Lct, Lactase/phlorizin hydrolase, Mus musculus [F8VPT3]

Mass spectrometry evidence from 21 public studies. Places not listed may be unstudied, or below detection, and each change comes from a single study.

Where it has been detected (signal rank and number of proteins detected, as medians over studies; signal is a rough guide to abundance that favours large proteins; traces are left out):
- feces (microbial community with Mus musculus) [#70 of 680 (3 studies, 48 to 76)]
- feces [#33 of 140 (1 study)]
- intestine [#370 of 6000 (4 studies, 77 to 850)]
- small intestine epithelium [#380 of 4900 (1 study)]
- feces (Mus musculus with microbial community) [#92 of 170 (1 study)]
- jejunum [#850 of 5500 (2 studies, 18 to 1700)]
- small intestine [#830 of 2900 (2 studies, 69 to 1600)]
- pre-B cells [#1800 of 3100 (1 study)]
- skeletal muscle [#2300 of 4600 (1 study)]
- microglia [#3100 of 5200 (1 study)]
- ileum [#3800 of 6100 (1 study)]
- embryonic stem cells [#4300 of 7200 (1 study)]

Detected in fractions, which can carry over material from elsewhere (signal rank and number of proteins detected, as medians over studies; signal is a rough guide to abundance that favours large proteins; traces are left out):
- intestine, integral membranes [#6 of 1900 (1 study)]
- small intestine, extracellular vesicles [#68 of 900 (1 study)]
- intestinal organoids, mitochondria [#530 of 2700 (1 study)]

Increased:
- mouse embryonic stem cells (E14TG2a) differentiated towards epiblast-like cells | 48 h of epiblast-like cell induction vs untreated | 1.5× (n=4)

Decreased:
- duodenum of adult MCPT5Cre x ST2f/f mast cell ST2 conditional knockout mice | Hpb infection (day 14) vs naive, in mast cell ST2 cKO mice | 6.7× (n=4)
- faeces of mice | high-fat diet vs control diet | 4.1× (n=9)
- mitochondria-enriched fractions from early-passage intestinal organoids of C57BL/6 mice | Keap1 knockdown vs wild type | 28× (n=3)